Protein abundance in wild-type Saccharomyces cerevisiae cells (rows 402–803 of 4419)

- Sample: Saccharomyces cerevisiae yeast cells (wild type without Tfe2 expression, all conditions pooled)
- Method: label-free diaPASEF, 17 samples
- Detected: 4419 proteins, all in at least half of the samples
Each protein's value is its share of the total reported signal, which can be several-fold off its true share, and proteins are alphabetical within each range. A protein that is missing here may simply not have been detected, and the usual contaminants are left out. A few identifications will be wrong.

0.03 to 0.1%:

| symbol | protein id | name |
| --- | --- | --- |
| ABP1 | P15891 | Actin-binding protein |
| ACH1 | P32316 | Acetyl-CoA hydrolase |
| AHA1 | Q12449 | Hsp90 co-chaperone AHA1 |
| APM4 | Q99186 | AP-2 complex subunit mu |
| ARG5,6 | Q01217 | Protein ARG5,6, mitochondrial |
| ARO2 | P28777 | Chorismate synthase ARO2 |
| ASN1 | P49089 | Asparagine synthetase [glutamine-hydrolyzing] 1 |
| ATP16 | Q12165 | ATP synthase subunit delta, mitochondrial |
| BCY1 | P07278 | cAMP-dependent protein kinase regulatory subunit |
| BFR1 | P38934 | Nuclear segregation protein BFR1 |
| BNA6 | P43619 | Nicotinate-nucleotide pyrophosphorylase [carboxylating] |
| CCP1 | P00431 | Cytochrome c peroxidase, mitochondrial |
| CCT2 | P39076 | T-complex protein 1 subunit beta |
| CDC28 | P00546 | Cyclin-dependent kinase 1 |
| CDC42 | P19073 | Cell division control protein 42 |
| CDC60 | P26637 | Leucine--tRNA ligase, cytoplasmic |
| CPA2 | P03965 | Carbamoyl phosphate synthase arginine-specific large chain |
| CPR6 | P53691 | Peptidyl-prolyl cis-trans isomerase CPR6 |
| CTP1 | P38152 | Tricarboxylate transport protein |
| CTT1 | P06115 | Catalase T |
| CUE1 | P38428 | Coupling of ubiquitin conjugation to ER degradation protein 1 |
| CYB5 | P40312 | Cytochrome b5 |
| DBP5 | P20449 | ATP-dependent RNA helicase DBP5 |
| DHH1 | P39517 | ATP-dependent RNA helicase DHH1 |
| EHT1 | P38295 | Medium-chain fatty acid ethyl ester synthase/esterase 2 |
| EMI2 | Q04409 | Putative glucokinase-2 |
| ERG9 | P29704 | Squalene synthase ERG9 |
| ERP1 | Q05359 | Protein ERP1 |
| ETR1 | P38071 | Enoyl-[acyl-carrier-protein] reductase, mitochondrial |
| FKS1 | P38631 | 1,3-beta-glucan synthase component FKS1 |
| FPR3 | P38911 | Peptidyl-prolyl cis-trans isomerase |
| GDH2 | P33327 | NAD-specific glutamate dehydrogenase |
| GPP1 | P41277 | Glycerol-1-phosphate phosphohydrolase 1 |
| GRX2 | P17695 | Glutaredoxin-2 |
| GSF2 | Q04697 | Glucose-signaling factor 2 |
| GUK1 | P15454 | Guanylate kinase |
| HCH1 | P53834 | Hsp90 co-chaperone HCH1 |
| HER1 | Q12276 | HMG2-induced ER-remodeling protein 1 |
| HIS1 | P00498 | ATP phosphoribosyltransferase |
| HSP150 | P32478 | Cell wall mannoprotein HSP150 |
| HSP78 | P33416 | Heat shock protein 78, mitochondrial |
| HSP82 | P02829 | ATP-dependent molecular chaperone HSP82 |
| HTS1 | P07263 | Histidine--tRNA ligase, mitochondrial |
| HXT5 | P38695 | Probable glucose transporter HXT5 |
| IDI1 | P15496 | Isopentenyl-diphosphate delta-isomerase |
| IDP2 | P41939 | Isocitrate dehydrogenase [NADP] cytoplasmic |
| IMD4 | P50094 | Inosine-5'-monophosphate dehydrogenase 4 |
| KES1 | P35844 | Oxysterol-binding protein homolog 4 |
| MCK1 | P21965 | Protein kinase MCK1 |
| MDH3 | P32419 | Malate dehydrogenase, peroxisomal |
| MES1 | P00958 | Methionine--tRNA ligase, cytoplasmic |
| MGE1 | P38523 | GrpE protein homolog, mitochondrial |
| MIC60 | P36112 | MICOS complex subunit MIC60 |
| MIS1 | P09440 | C-1-tetrahydrofolate synthase, mitochondrial |
| MRH1 | Q12117 | Protein MRH1 |
| MRP7 | P12687 | Large ribosomal subunit protein bL27m |
| NOP2 | P40991 | 25S rRNA (cytosine(2870)-C(5))-methyltransferase |
| NOP58 | Q12499 | Nucleolar protein 58 |
| OLE1 | P21147 | Acyl-CoA desaturase 1 |
| PDH1 | Q12428 | Probable 2-methylcitrate dehydratase |
| PET10 | P36139 | Protein PET10 |
| PHB2 | P50085 | Prohibitin-2 |
| PRE1 | P22141 | Proteasome subunit beta type-4 |
| PRE5 | P40302 | Proteasome subunit alpha type-6 |
| PRE8 | P23639 | Proteasome subunit alpha type-2 |
| PRE9 | P23638 | Proteasome subunit alpha type-3 |
| PRO2 | P54885 | Gamma-glutamyl phosphate reductase |
| PSK1 | P31374 | Serine/threonine-protein kinase PSK1 |
| PTC2 | P39966 | Protein phosphatase 2C homolog 2 |
| PYC1 | P11154 | Pyruvate carboxylase 1 |
| QCR10 | P37299 | Cytochrome b-c1 complex subunit 10, mitochondrial |
| RAD23 | P32628 | UV excision repair protein RAD23 |
| RAS1 | P01119 | Ras-like protein 1 |
| RAS2 | P01120 | Ras-like protein 2 |
| RDL1 | Q12305 | Thiosulfate:glutathione sulfurtransferase |
| REE1 | P40893 | Regulation of enolase protein 1 |
| RIB4 | P50861 | 6,7-dimethyl-8-ribityllumazine synthase |
| RIM1 | P32445 | Single-stranded DNA-binding protein RIM1, mitochondrial |
| RKI1 | Q12189 | Ribose-5-phosphate isomerase |
| RPC10 | P40422 | DNA-directed RNA polymerases I, II, and III subunit RPABC4 |
| RPC40 | P07703 | DNA-directed RNA polymerases I and III subunit RPAC1 |
| RPL22B | P56628 | Large ribosomal subunit protein eL22B |
| RPL24B | P24000 | Large ribosomal subunit protein eL24B |
| RPL9A | P05738 | Large ribosomal subunit protein uL6A |
| RPN3 | P40016 | 26S proteasome regulatory subunit RPN3 |
| RPO31 | P04051 | DNA-directed RNA polymerase III subunit RPC1 |
| RPT6 | Q01939 | 26S proteasome regulatory subunit 8 homolog |
| RVB1 | Q03940 | RuvB-like protein 1 |
| RVB2 | Q12464 | RuvB-like protein 2 |
| SBP1 | P10080 | Single-stranded nucleic acid-binding protein |
| SEC13 | Q04491 | Protein transport protein SEC13 |
| SEC14 | P24280 | SEC14 cytosolic factor |
| SEC21 | P32074 | Coatomer subunit gamma |
| SEC23 | P15303 | Protein transport protein SEC23 |
| SEC31 | P38968 | Protein transport protein SEC31 |
| SEC61 | P32915 | Protein transport protein SEC61 |
| SLT2 | Q00772 | Mitogen-activated protein kinase SLT2/MPK1 |
| SOD2 | P00447 | Superoxide dismutase [Mn], mitochondrial |
| SPF1 | P39986 | Endoplasmic reticulum transmembrane helix translocase |
| SSB2 | P40150 | Ribosome-associated molecular chaperone SSB2 |
| SUI2 | P20459 | Eukaryotic translation initiation factor 2 subunit alpha |
| SUP35 | P05453 | Eukaryotic peptide chain release factor GTP-binding subunit |
| SUP45 | P12385 | Eukaryotic peptide chain release factor subunit 1 |
| TDH2 | P00358 | Glyceraldehyde-3-phosphate dehydrogenase 2 |
| TFB1 | P32776 | General transcription and DNA repair factor IIH subunit TFB1 |
| TIF4631 | P39935 | Eukaryotic initiation factor 4F subunit p150 |
| TIM44 | Q01852 | Mitochondrial import inner membrane translocase subunit TIM44 |
| TIM9 | O74700 | Mitochondrial import inner membrane translocase subunit TIM9 |
| TOM20 | P35180 | Mitochondrial import receptor subunit TOM20 |
| TOM22 | P49334 | Mitochondrial import receptor subunit TOM22 |
| TRP2 | P00899 | Anthranilate synthase component 1 |
| TUB1 | P09733 | Tubulin alpha-1 chain |
| TUB3 | P09734 | Tubulin alpha-3 chain |
| TUP1 | P16649 | General transcriptional corepressor TUP1 |
| TYS1 | P36421 | Tyrosine--tRNA ligase, cytoplasmic |
| URA3 | P03962 | Orotidine 5'-phosphate decarboxylase |
| VMA13 | P41807 | V-type proton ATPase subunit H |
| WRS1 | Q12109 | Tryptophan--tRNA ligase, cytoplasmic |
| YDJ1 | P25491 | Mitochondrial protein import protein MAS5 |
| YDL086W | Q07505 | Putative carboxymethylenebutenolidase |
| YDL157C | Q12082 | Uncharacterized protein YDL157C, mitochondrial |
| YER156C | P40093 | MYG1 protein YER156C |
| YIP3 | P53633 | Prenylated Rab acceptor 1 |
| YPT7 | P32939 | Ypt/Rab-type GTPase YPT7 |
| ZUO1 | P32527 | Zuotin |
| ZWF1 | P11412 | Glucose-6-phosphate 1-dehydrogenase |

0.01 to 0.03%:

| gene | protein id | name |
| --- | --- | --- |
| AAP1 | P37898 | Alanine/arginine aminopeptidase |
| ABF2 | Q02486 | ARS-binding factor 2, mitochondrial |
| ACO2 | P39533 | Homocitrate dehydratase, mitochondrial |
| ADE12 | P80210 | Adenylosuccinate synthetase |
| ADE16 | P54113 | Bifunctional purine biosynthesis protein ADE16 |
| ADE6 | P38972 | Phosphoribosylformylglycinamidine synthase |
| ADH6 | Q04894 | NADP-dependent alcohol dehydrogenase 6 |
| AGX1 | P43567 | Alanine--glyoxylate aminotransferase 1 |
| AIM45 | Q12480 | Probable electron transfer flavoprotein subunit alpha, mitochondrial |
| AIP1 | P46680 | Actin-interacting protein 1 |
| ALG9 | P53868 | Alpha-1,2-mannosyltransferase ALG9 |
| ALO1 | P54783 | D-arabinono-1,4-lactone oxidase |
| APA1 | P16550 | Protein APA1 |
| APE1 | P14904 | Vacuolar aminopeptidase 1 |
| APE2 | P32454 | Aminopeptidase 2, mitochondrial |
| ARC19 | P33204 | Actin-related protein 2/3 complex subunit 4 |
| ARC35 | P53731 | Actin-related protein 2/3 complex subunit 2 |
| ARC40 | P38328 | Actin-related protein 2/3 complex subunit 1 |
| ARF2 | P19146 | ADP-ribosylation factor 2 |
| ARG7 | Q04728 | Arginine biosynthesis bifunctional protein ArgJ, mitochondrial |
| ARO9 | P38840 | Aromatic amino acid aminotransferase 2 |
| ARX1 | Q03862 | Probable metalloprotease ARX1 |
| ASP1 | P38986 | L-asparaginase 1 |
| ATP11 | P32453 | Protein ATP11, mitochondrial |
| ATP15 | P21306 | ATP synthase subunit epsilon, mitochondrial |
| BAT2 | P47176 | Branched-chain-amino-acid aminotransferase, cytosolic |
| BBC1 | P47068 | Myosin tail region-interacting protein MTI1 |
| BCP1 | Q06338 | Protein BCP1 |
| BRX1 | Q08235 | Ribosome biogenesis protein BRX1 |
| CAJ1 | P39101 | Protein CAJ1 |
| CAP2 | P13517 | F-actin-capping protein subunit beta |
| CAR1 | P00812 | Arginase |
| CAR2 | P07991 | Ornithine aminotransferase |
| CBC2 | Q08920 | Nuclear cap-binding protein subunit 2 |
| CBF5 | P33322 | H/ACA ribonucleoprotein complex subunit CBF5 |
| CBP3 | P21560 | Protein CBP3, mitochondrial |
| CBP4 | P37267 | Assembly factor CBP4 |
| CCT3 | P39077 | T-complex protein 1 subunit gamma |
| CCT4 | P39078 | T-complex protein 1 subunit delta |
| CCT5 | P40413 | T-complex protein 1 subunit epsilon |
| CCT7 | P42943 | T-complex protein 1 subunit eta |
| CCT8 | P47079 | T-complex protein 1 subunit theta |
| CDC10 | P25342 | Cell division control protein 10 |
| CDC3 | P32457 | Cell division control protein 3 |
| CDC37 | P06101 | Hsp90 co-chaperone Cdc37 |
| CDS1 | P38221 | Phosphatidate cytidylyltransferase |
| CHC1 | P22137 | Clathrin heavy chain |
| CHO1 | P08456 | CDP-diacylglycerol--serine O-phosphatidyltransferase |
| CIR1 | P42940 | Probable electron transfer flavoprotein subunit beta |
| CIR2 | Q08822 | Probable electron transfer flavoprotein-ubiquinone oxidoreductase, mitochondrial |
| CKB1 | P43639 | Casein kinase II subunit beta |
| CLC1 | P17891 | Clathrin light chain |
| COP1 | P53622 | Coatomer subunit alpha |
| CPS1 | P27614 | Carboxypeptidase S |
| CRN1 | Q06440 | Coronin-like protein |
| DBP3 | P20447 | ATP-dependent RNA helicase DBP3 |
| DNM1 | P54861 | Dynamin-related protein DNM1 |
| DOG2 | P38773 | 2-deoxyglucose-6-phosphate phosphatase 2 |
| DUT1 | P33317 | Deoxyuridine 5'-triphosphate nucleotidohydrolase |
| DYS1 | P38791 | Deoxyhypusine synthase |
| ELP3 | Q02908 | Elongator complex protein 3 |
| EMP47 | P43555 | Protein EMP47 |
| ERG26 | P53199 | Sterol-4-alpha-carboxylate 3-dehydrogenase ERG26, decarboxylating |
| ERG27 | Q12452 | 3-keto-steroid reductase ERG27 |
| ERG3 | P32353 | Delta(7)-sterol 5(6)-desaturase ERG3 |
| ERV25 | P54837 | Endoplasmic reticulum vesicle protein 25 |
| EXG1 | P23776 | Glucan 1,3-beta-glucosidase I/II |
| FAA4 | P47912 | Long-chain-fatty-acid--CoA ligase 4 |
| FCY1 | Q12178 | Cytosine deaminase |
| FET3 | P38993 | Iron transport multicopper oxidase FET3 |
| FPR2 | P32472 | Peptidyl-prolyl cis-trans isomerase FPR2 |
| FPR4 | Q06205 | FK506-binding protein 4 |
| FRD1 | P32614 | Fumarate reductase 1 |
| FSH1 | P38777 | Family of serine hydrolases 1 |
| FTR1 | P40088 | Plasma membrane iron permease |
| GAS3 | Q03655 | Probable 1,3-beta-glucanosyltransferase GAS3 |
| GCS1 | P35197 | ADP-ribosylation factor GTPase-activating protein GCS1 |
| GCV3 | P39726 | Glycine cleavage system H protein, mitochondrial |
| GET3 | Q12154 | ATPase GET3 |
| GGA2 | P38817 | ADP-ribosylation factor-binding protein GGA2 |
| GLC7 | P32598 | Serine/threonine-protein phosphatase PP1-2 |
| GLO3 | P38682 | ADP-ribosylation factor GTPase-activating protein GLO3 |
| GLR1 | P41921 | Glutathione reductase |
| GOR1 | P53839 | Glyoxylate reductase 1 |
| GPH1 | P06738 | Glycogen phosphorylase |
| GPI16 | P38875 | GPI transamidase component GPI16 |
| GRE3 | P38715 | NADPH-dependent aldose reductase GRE3 |
| GRX4 | P32642 | Monothiol glutaredoxin-4 |
| GSH1 | P32477 | Glutamate--cysteine ligase |
| HCR1 | Q05775 | Eukaryotic translation initiation factor 3 subunit J |
| HEM2 | P05373 | Delta-aminolevulinic acid dehydratase |
| HIS4 | P00815 | Histidine biosynthesis trifunctional protein |
| HIS7 | P33734 | Imidazole glycerol phosphate synthase hisHF |
| HMG1 | P12683 | 3-hydroxy-3-methylglutaryl-coenzyme A reductase 1 |
| HMT1 | P38074 | Protein arginine N-methyltransferase 1 |
| HNT1 | Q04344 | Adenosine 5'-monophosphoramidase HNT1 |
| HRI1 | Q05905 | Protein HRI1 |
| HYR1 | P40581 | Glutathione peroxidase-like peroxiredoxin HYR1 |
| ILV1 | P00927 | Threonine dehydratase, mitochondrial |
| ISD11 | Q6Q560 | Protein ISD11 |
| ISW2 | Q08773 | ISWI chromatin-remodeling complex ATPase ISW2 |
| ITR1 | P30605 | Myo-inositol transporter 1 |
| KAP123 | P40069 | Importin subunit beta-4 |
| KKQ8 | P36004 | Probable serine/threonine-protein kinase KKQ8 |
| KRE2 | P27809 | Glycolipid 2-alpha-mannosyltransferase |
| KTR1 | P27810 | Alpha-1,2 mannosyltransferase KTR1 |
| LDO45 | P40218 | Lipid droplet organization protein LDO45 |
| LEU1 | P07264 | 3-isopropylmalate dehydratase |
| LEU5 | P38702 | Mitochondrial carrier protein LEU5 |
| LHP1 | P33399 | La protein homolog |
| LSM7 | P53905 | LSM complex subunit LSM7 |
| LYS1 | P38998 | Saccharopine dehydrogenase [NAD(+), L-lysine-forming] |
| LYS12 | P40495 | Homoisocitrate dehydrogenase, mitochondrial |
| MAM33 | P40513 | Mitochondrial acidic protein MAM33 |
| MAS1 | P10507 | Mitochondrial-processing peptidase subunit beta |
| MCA1 | Q08601 | Metacaspase-1 |
| MCR1 | P36060 | NADH-cytochrome b5 reductase 2 |
| MET16 | P18408 | Phosphoadenosine phosphosulfate reductase |
| MIC12 | P38341 | MICOS complex subunit MIC12 |
| MIC19 | P43594 | MICOS complex subunit MIC19 |
| MKT1 | P40850 | Post-transcriptional regulator MKT1 |
| MNN9 | P39107 | Mannan polymerase complexes subunit MNN9 |
| MNP1 | P53163 | Large ribosomal subunit protein bL12m |
| MRP1 | P10662 | Small ribosomal subunit protein mS43 |
| MRP13 | P12686 | Small ribosomal subunit protein mS27 |
| MRPL10 | P36520 | Large ribosomal subunit protein uL15m |
| MRPL19 | P53875 | Large ribosomal subunit protein uL11m |
| MRPL3 | P36516 | Large ribosomal subunit protein mL44 |
| MRPL39 | P36533 | Large ribosomal subunit protein bL33m |
| MRPL8 | P22353 | Large ribosomal subunit protein bL17m |
| MRPS12 | P53732 | Small ribosomal subunit protein uS12m |
| MRPS35 | P53292 | Small ribosomal subunit protein mS45 |
| MRPS5 | P33759 | Small ribosomal subunit protein uS5m |
| MRPS9 | P38120 | Small ribosomal subunit protein uS9m |
| MRT4 | P33201 | Ribosome assembly factor MRT4 |
| MSS116 | P15424 | ATP-dependent RNA helicase MSS116, mitochondrial |
| MSS51 | P32335 | Protein MSS51, mitochondrial |
| NAP1 | P25293 | Nucleosome assembly protein |
| NCE102 | Q12207 | Non-classical export protein 2 |
| NCL1 | P38205 | Multisite-specific tRNA:(cytosine-C(5))-methyltransferase |
| NCP1 | P16603 | NADPH--cytochrome P450 reductase |
| NHP2 | P32495 | H/ACA ribonucleoprotein complex subunit NHP2 |
| NHP6A | P11632 | Non-histone chromosomal protein 6A |
| NIF3 | P53081 | NGG1-interacting factor 3 |
| NOG1 | Q02892 | Nucleolar GTP-binding protein 1 |
| NPT1 | P39683 | Nicotinate phosphoribosyltransferase |
| NQM1 | P53228 | Transaldolase NQM1 |
| NSR1 | P27476 | Nuclear localization sequence-binding protein |
| NUG1 | P40010 | Nuclear GTP-binding protein NUG1 |
| NUP159 | P40477 | Nucleoporin NUP159 |
| OM14 | P38325 | Mitochondrial outer membrane protein OM14 |
| OM45 | P16547 | Mitochondrial outer membrane protein OM45 |
| OPI3 | P05375 | Phosphatidyl-N-methylethanolamine N-methyltransferase |
| PAM18 | Q07914 | Mitochondrial import inner membrane translocase subunit TIM14 |
| PBP1 | P53297 | PAB1-binding protein 1 |
| PCM1 | P38628 | Phosphoacetylglucosamine mutase |
| PCS60 | P38137 | Oxalate--CoA ligase |
| PDX3 | P38075 | Pyridoxamine 5'-phosphate oxidase |
| PEP4 | P07267 | Saccharopepsin |
| PET123 | P17558 | Small ribosomal subunit protein mS26 |
| PHO3 | P24031 | Constitutive acid phosphatase |
| PHO8 | P11491 | Repressible alkaline phosphatase |
| PLB1 | P39105 | Lysophospholipase 1 |
| PMT1 | P33775 | Dolichyl-phosphate-mannose--protein mannosyltransferase 1 |
| PMT2 | P31382 | Dolichyl-phosphate-mannose--protein mannosyltransferase 2 |
| PNC1 | P53184 | Nicotinamidase |
| POB3 | Q04636 | FACT complex subunit POB3 |
| POL30 | P15873 | Proliferating cell nuclear antigen |
| PRB1 | P09232 | Cerevisin |
| PRE2 | P30656 | Proteasome subunit beta type-5 |
| PRS1 | P32895 | Ribose-phosphate pyrophosphokinase 1 |
| PSG1 | P36081 | PMA1 stabilization in the Golgi protein 1 |
| PUB1 | P32588 | Nuclear and cytoplasmic polyadenylated RNA-binding protein PUB1 |
| PUF3 | Q07807 | mRNA-binding protein PUF3 |
| PUP1 | P25043 | Proteasome subunit beta type-2 |
| PUP2 | P32379 | Proteasome subunit alpha type-5 |
| PUP3 | P25451 | Proteasome subunit beta type-3 |
| PUS4 | P48567 | tRNA pseudouridine synthase 4 |
| PUT2 | P07275 | Delta-1-pyrroline-5-carboxylate dehydrogenase, mitochondrial |
| PYP1 | P53981 | Polyol phosphate phosphatase PYP1 |
| QCR7 | P00128 | Cytochrome b-c1 complex subunit 7, mitochondrial |
| QCR8 | P08525 | Cytochrome b-c1 complex subunit 8, mitochondrial |
| RBG2 | P53295 | Ribosome-interacting GTPase 2 |
| RDL2 | Q08742 | Thiosulfate sulfurtransferase RDL2, mitochondrial |
| RET2 | P43621 | Coatomer subunit delta |
| RFA1 | P22336 | Replication factor A protein 1 |
| RFA2 | P26754 | Replication factor A protein 2 |
| RHO3 | Q00245 | GTP-binding protein RHO3 |
| RLP24 | Q07915 | Ribosome biogenesis protein RLP24 |
| RNR1 | P21524 | Ribonucleoside-diphosphate reductase large chain 1 |
| RPA12 | P32529 | DNA-directed RNA polymerase I subunit RPA12 |
| RPA135 | P22138 | DNA-directed RNA polymerase I subunit RPA135 |
| RPA190 | P10964 | DNA-directed RNA polymerase I subunit RPA190 |
| RPA49 | Q01080 | DNA-directed RNA polymerase I subunit RPA49 |
| RPB5 | P20434 | DNA-directed RNA polymerases I, II, and III subunit RPABC1 |
| RPC19 | P28000 | DNA-directed RNA polymerases I and III subunit RPAC2 |
| RPF2 | P36160 | Ribosome biogenesis protein RPF2 |
| RPL31B | P0C2H9 | Large ribosomal subunit protein eL31B |
| RPL7B | Q12213 | Large ribosomal subunit protein uL30B |
| RPN1 | P38764 | 26S proteasome regulatory subunit RPN1 |
| RPN10 | P38886 | 26S proteasome regulatory subunit RPN10 |
| RPN11 | P43588 | Ubiquitin carboxyl-terminal hydrolase RPN11 |
| RPN2 | P32565 | 26S proteasome regulatory subunit RPN2 |
| RPN5 | Q12250 | 26S proteasome regulatory subunit RPN5 |
| RPN6 | Q12377 | 26S proteasome regulatory subunit RPN6 |
| RPN7 | Q06103 | 26S proteasome regulatory subunit RPN7 |
| RPO26 | P20435 | DNA-directed RNA polymerases I, II, and III subunit RPABC2 |
| RPT1 | P33299 | 26S proteasome regulatory subunit 7 homolog |
| RPT2 | P40327 | 26S proteasome regulatory subunit 4 homolog |
| RPT3 | P33298 | 26S proteasome regulatory subunit 6B homolog |
| RPT5 | P33297 | 26S proteasome regulatory subunit 6A |
| RSM27 | P53305 | Small ribosomal subunit protein mS33 |
| RVS161 | P25343 | Reduced viability upon starvation protein 161 |
| SAC1 | P32368 | Phosphatidylinositol-3-phosphatase SAC1 |
| SEC17 | P32602 | Alpha-soluble NSF attachment protein |
| SEC18 | P18759 | Vesicular-fusion protein SEC18 |
| SEC24 | P40482 | Protein transport protein SEC24 |
| SEC26 | P41810 | Coatomer subunit beta |
| SEC27 | P41811 | Coatomer subunit beta' |
| SEC63 | P14906 | Protein translocation protein SEC63 |
| SFB3 | P38810 | SED5-binding protein 3 |
| SFM1 | Q12314 | Protein arginine N-methyltransferase SFM1 |
| SFT2 | P38166 | Protein transport protein SFT2 |
| SLC1 | P33333 | 1-acyl-sn-glycerol-3-phosphate acyltransferase |
| SNF4 | P12904 | 5'-AMP-activated protein kinase subunit gamma |
| SOL3 | P38858 | 6-phosphogluconolactonase 3 |
| SPC19 | Q03954 | DASH complex subunit SPC19 |
| SPC3 | Q12133 | Signal peptidase complex subunit 3 |
| SPT16 | P32558 | FACT complex subunit SPT16 |
| SRO9 | P25567 | RNA-binding protein SRO9 |
| SRP21 | P32342 | Signal recognition particle subunit SRP21 |
| SRV2 | P17555 | Adenylyl cyclase-associated protein |
| SSA4 | P22202 | Heat shock protein SSA4 |
| SSO1 | P32867 | Protein SSO1 |
| SSO2 | P39926 | Protein SSO2 |
| SUI3 | P09064 | Eukaryotic translation initiation factor 2 subunit beta |
| TCB3 | Q03640 | Tricalbin-3 |
| TCP1 | P12612 | T-complex protein 1 subunit alpha |
| TIF11 | P38912 | Eukaryotic translation initiation factor 1A |
| TIF34 | P40217 | Eukaryotic translation initiation factor 3 subunit I |
| TKL2 | P33315 | Transketolase 2 |
| TMA22 | P47089 | Translation machinery-associated protein 22 |
| TMA46 | Q12000 | Translation machinery-associated protein 46 |
| TOH1 | P46992 | Probable circularly permuted 1,3-beta-glucanase YJL171C |
| TOM70 | P07213 | Mitochondrial import receptor subunit TOM70 |
| TPD3 | P31383 | Protein phosphatase PP2A regulatory subunit A |
| TRP3 | P00937 | Multifunctional tryptophan biosynthesis protein |
| TY2B-OR1 | Q12113 | Transposon Ty2-OR1 Gag-Pol polyprotein |
| UTH1 | P36135 | Probable secreted beta-glucosidase UTH1 |
| VMA10 | P48836 | V-type proton ATPase subunit G |
| VMA5 | P31412 | V-type proton ATPase subunit C |
| VMA6 | P32366 | V-type proton ATPase subunit d |
| VMA8 | P32610 | V-type proton ATPase subunit D |
| VPH1 | P32563 | V-type proton ATPase subunit a, vacuolar isoform |
| VPS30 | Q02948 | Vacuolar protein sorting-associated protein 30 |
| VTC1 | P40046 | Vacuolar transporter chaperone complex subunit 1 |
| VTC4 | P47075 | Vacuolar transporter chaperone complex subunit 4 |
| XPT1 | P47165 | Xanthine phosphoribosyltransferase 1 |
| YET1 | P35723 | Endoplasmic reticulum transmembrane protein 1 |
| YGR054W | P53235 | Eukaryotic translation initiation factor 2A |
| YKT6 | P36015 | Synaptobrevin homolog YKT6 |
| YLR257W | Q06146 | Uncharacterized protein YLR257W |
| YME1 | P32795 | Mitochondrial inner membrane i-AAA protease supercomplex subunit YME1 |
| YMR315W | Q04869 | Uncharacterized protein YMR315W |
| YNL134C | P53912 | Uncharacterized protein YNL134C |
| YNR021W | P53723 | UPF0674 endoplasmic reticulum membrane protein YNR021W |
| YOL098C | Q12496 | Uncharacterized protein YOL098C |
| YPK1 | P12688 | Serine/threonine-protein kinase YPK1 |
| YPR1 | Q12458 | Aldehyde reductase YPR1 |
| YPR114W | Q06107 | Uncharacterized TLC domain-containing protein YPR114W |
| YPT52 | P36018 | GTP-binding protein YPT52 |
| YRA2 | P36036 | RNA annealing protein YRA2 |
| YSA1 | Q01976 | ADP-ribose pyrophosphatase |
| YTA12 | P40341 | Mitochondrial inner membrane m-AAA protease component YTA12 |
| ZPR1 | P53303 | Zinc finger chaperone ZPR1 |
| ZRC1 | P20107 | Vacuolar zinc transporter ZRC1 |